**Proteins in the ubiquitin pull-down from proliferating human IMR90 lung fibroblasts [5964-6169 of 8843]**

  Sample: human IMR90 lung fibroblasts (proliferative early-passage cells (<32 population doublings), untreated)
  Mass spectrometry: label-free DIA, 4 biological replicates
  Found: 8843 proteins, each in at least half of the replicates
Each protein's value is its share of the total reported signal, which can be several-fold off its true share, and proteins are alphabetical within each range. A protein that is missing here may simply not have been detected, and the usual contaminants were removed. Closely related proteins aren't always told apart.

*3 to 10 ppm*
  ACSF3
  ADA
  ADARB1
  AGPAT2
  ANAPC10
  ANKRD35
  ANKS1A
  ANO1
  AP4B1
  APH1A
  ARHGAP29
  ARIH2
  ARL6IP4
  ARL6IP6
  ARLN
  B4GALT4
  BAD
  BEND3
  BLOC1S3
  BRAF
  BRI3BP
  C6orf89
  CAB39L
  CAMK4
  CAMKK2
  CASP2
  CASP8
  CCDC80
  CCDC85B
  CD99L2
  CDK16
  CDK2AP1
  CEND1
  CENPL
  CEP192
  CEP78
  CETN2
  CGAS
  CHCHD6
  CHD3
  CHKA
  CHST3
  CNTROB
  COL7A1
  COMMD6
  CRELD2
  CRTC1
  CRYL1
  CTDSP1
  DENND2B
  DGCR8
  DNAJC30
  DNASE1L1
  DNTTIP1
  DOCK11
  DOLK
  DTNBP1
  EAF1
  ECT2
  EDEM1
  EIF4ENIF1
  ELP5
  ELP6
  EMSY
  ENDOG
  ERMP1
  EYA3
  FAAP100
  FAM168A
  FBXO11
  FERMT1
  FGF5
  FGFR1
  FMC1
  FRRS1
  FST
  GABPB1
  GCC1
  GEMIN7
  GNA12
  GPATCH1
  GPATCH11
  GSTZ1
  HEMK2
  HSF1
  HTRA1
  ID1
  IFNGR1
  IFRD1
  INHBA
  INTS2
  KCTD12
  KDM4A
  LIMK1
  LMBR1
  LMBRD1
  LMCD1
  LPIN1
  LTBP1
  MAML2
  MCEE
  MED13L
  MED31
  MEF2D
  METTL9
  MID1IP1
  MIF4GD
  MMP2
  MOCS3
  MOSPD1
  MRPL34
  MTFR1L
  NDUFAF1
  NFYA
  NIPBL
  NKAP
  NKIRAS2
  NPEPL1
  NRK
  NRP2
  NSL1
  NTAQ1
  NUDT18
  PCGF3
  PCNX3
  PEX19
  PHF14
  PHF20L1
  POLE4
  POLR3B
  PPFIBP2
  PPP1R11
  PPP3CC
  PRDM10
  PRKAB2
  PRMT6
  PRMT9
  PTEN
  PTP4A1
  PXMP4
  RAB4B
  RCC1L
  RNF113A
  RP9
  RPAIN
  SCAF1
  SCARF2
  SELENOM
  SENP7
  SHMT1
  SIRT5
  SKP2
  SLC16A7
  SLC25A16
  SLC25A19
  SLC25A30
  SLC25A51
  SLC35A5
  SLC39A3
  SLC39A6
  SLC9A7
  SLU7
  SMDT1
  SMG5
  SMG6
  SOX9
  SP140L
  SPOP
  STEEP1
  TCAF2
  TCF20
  TENT4A
  TINF2
  TJAP1
  TMEM208
  TMEM256
  TMEM94
  TNK2
  TNKS
  TONSL
  TREX1
  TRIQK
  TRMT13
  TRPM7
  TSKU
  TTC19
  TTC3
  TTI1
  UBE2J1
  UBE3B
  ULK3
  UPP1
  USP16
  VAMP4
  VPS72
  WAC
  WDR83
  XPC
  XYLT1
  XYLT2
  ZFAND3
  ZFAND6
  ZFYVE1
  ZGPAT
  ZNF217
  ZNF330